**Chlorocebus sabaeus RPAP3 RNA polymerase II associated protein 3**

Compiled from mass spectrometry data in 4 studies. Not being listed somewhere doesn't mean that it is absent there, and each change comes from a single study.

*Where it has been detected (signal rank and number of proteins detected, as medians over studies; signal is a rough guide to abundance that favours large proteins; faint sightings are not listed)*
* Vero E6 cells | rank 1500 of 5100 (2 studies, 1000 to 1900)
* Vero E6 cells (Chlorocebus sabaeus with Severe acute respiratory syndrome coronavirus 2) | rank 1500 of 4400 (3 studies, 1100 to 2000)
* COS-7 cells | rank 2600 of 7900 (1 study)